Proteome of human BT549 breast cancer cells grown as 3D spheroids (rows 1–239 of 4781)

BT549 is a triple-negative, basal-like breast carcinoma line with mesenchymal features. The cells were grown alone for a week as spheroids in ultra-low-attachment plates in a serum-free mammary medium. They were then dissociated and sorted by flow cytometry. These spheroids were the baseline for co-culture with neural progenitor cells derived from human embryonic stem cells.

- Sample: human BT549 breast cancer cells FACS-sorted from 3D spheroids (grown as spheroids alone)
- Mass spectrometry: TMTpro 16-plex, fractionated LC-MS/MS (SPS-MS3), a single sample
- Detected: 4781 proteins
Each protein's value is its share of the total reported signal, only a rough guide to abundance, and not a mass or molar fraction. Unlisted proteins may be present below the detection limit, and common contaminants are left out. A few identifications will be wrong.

Gene,Share (%)
FLNA,0.86
VIM,0.86
PLEC,0.8
AHNAK,0.67
HSP90AA1,0.65
ENO1,0.62
HSPA8,0.58
MYH9,0.58
LMNA,0.57
HSP90B1,0.54
HSPA5,0.53
GAPDH,0.52
FLNB,0.48
DYNC1H1,0.45
TLN1,0.44
ACTN1,0.42
ACTN4,0.41
UAP1,0.4
VCL,0.4
EEF2,0.39
VCP,0.38
TUBB3,0.38
HSPA9,0.36
HSP90AB1,0.32
TUBA1A,0.32
MSN,0.32
HSPD1,0.31
PRKDC,0.31
PKM,0.31
PDIA4,0.3
SERPINH1,0.29
HNRNPM,0.27
SPTAN1,0.27
PFN1,0.27
TPR,0.26
PGK1,0.26
PDIA3,0.26
CALR,0.26
UBA1,0.25
NAMPT,0.25
STIP1,0.24
FASN,0.24
TKT,0.24
IQGAP1,0.24
PRDX1,0.23
HNRNPK,0.23
GANAB,0.23
HSPA4,0.23
CCT8,0.22
HYOU1,0.21
PABPC1,0.21
EZR,0.21
NCL,0.21
FKBP4,0.21
CCT2,0.21
HNRNPA1,0.21
P4HB,0.2
GDI2,0.2
ANPEP,0.2
CLTC,0.2
PPIB,0.2
ALDOA,0.2
MVP,0.19
PLS3,0.19
GDI1,0.19
HSPA1A,0.19
MYH10,0.19
EIF4G1,0.19
ACTB,0.18
HNRNPA2B1,0.18
YWHAE,0.18
SPTBN1,0.18
FLNC,0.18
ACLY,0.18
GARS1,0.18
NME2,0.17
HNRNPR,0.17
ATP5F1B,0.17
DPYSL2,0.16
NONO,0.16
NUDC,0.16
CCT5,0.16
PABPC4,0.16
SOD2,0.16
ATP5F1A,0.15
PGD,0.15
EIF3A,0.15
IARS1,0.15
XRCC6,0.15
TPM2,0.15
PSAT1,0.15
MDH2,0.15
HNRNPU,0.15
LARS1,0.15
NQO1,0.15
RPS3,0.15
EEF1G,0.14
DDB1,0.14
TRIM28,0.14
SND1,0.14
RARS1,0.14
YARS1,0.14
NUMA1,0.14
HSPH1,0.14
GSTO1,0.14
EEF1A2,0.14
XRCC5,0.13
LDHB,0.13
MTHFD1,0.13
SYNCRIP,0.13
RPL5,0.13
SRRM2,0.13
MATR3,0.13
HDLBP,0.13
GSTP1,0.13
KTN1,0.13
WARS1,0.13
DDX39B,0.13
H4C1,0.13
ASNS,0.13
ANXA2,0.13
PSMD2,0.13
DDX17,0.13
SUB1,0.12
NPEPPS,0.12
MX1,0.12
EIF4A1,0.12
PRPF8,0.12
G6PD,0.12
GPI,0.12
HNRNPA3,0.12
PARP1,0.12
CCT6A,0.12
PPIA,0.12
GOT2,0.12
EPRS1,0.12
HUWE1,0.12
PFKP,0.12
CCT3,0.12
TPM1,0.12
MYL12B,0.12
HNRNPC,0.11
HARS1,0.11
CAP1,0.11
PSMC3,0.11
ACADVL,0.11
PYGB,0.11
CFL1,0.11
PLOD1,0.11
LAP3,0.11
MAP4,0.11
DHX9,0.11
POTEI,0.11
LDHA,0.11
EEF1A1,0.11
SF3B2,0.11
EIF4A2,0.11
HK1,0.11
ERP29,0.11
SSB,0.11
COPA,0.11
TAGLN2,0.11
CSE1L,0.11
TARS1,0.11
DSP,0.11
RPL7,0.1
CCT7,0.1
CAPN2,0.1
SFPQ,0.1
SUPT16H,0.1
EIF2S1,0.1
PRKCSH,0.1
PDCD6IP,0.1
RUVBL1,0.1
EFTUD2,0.1
EIF5A,0.1
AARS1,0.1
RACK1,0.1
RPS16,0.1
SSRP1,0.1
CAVIN1,0.1
CCT4,0.099
CLIC4,0.099
PDIA6,0.099
LRPPRC,0.099
NAP1L1,0.098
RPS9,0.098
PGM1,0.098
PSMD11,0.098
MYOF,0.098
CAND1,0.097
PAICS,0.096
EHD2,0.096
SF3A1,0.096
CS,0.096
DHX15,0.096
ARHGDIA,0.096
STAT1,0.096
PRDX4,0.096
EIF4A3,0.096
SF3B3,0.095
UPF1,0.095
EEF1D,0.095
SRSF1,0.095
IPO5,0.094
KARS1,0.094
SF3B1,0.094
LAMB1,0.094
ALDH7A1,0.093
HNRNPAB,0.092
DDX3X,0.092
PRDX6,0.092
GART,0.091
RPS13,0.091
EIF3B,0.091
SARS1,0.09
HSPE1,0.089
GTF2I,0.089
RPLP0,0.088
ANXA6,0.088
VARS1,0.088
RUVBL2,0.087
SNRNP200,0.087
MACF1,0.086
NARS1,0.086
RPL4,0.086
TCP1,0.085
TCERG1,0.085
H2BC18,0.084
DDX46,0.084
DNM2,0.084
CACYBP,0.083
SET,0.083
ILF3,0.083
SRM,0.083
ILF2,0.083
TXNDC5,0.083
USP5,0.082
HSPB1,0.082

Filamin A and vimentin lead the list, followed by focal-adhesion proteins such as talin-1 and vinculin and the collagen chaperone serpin H1. No keratin features near the top, in keeping with the mesenchymal nature of this line.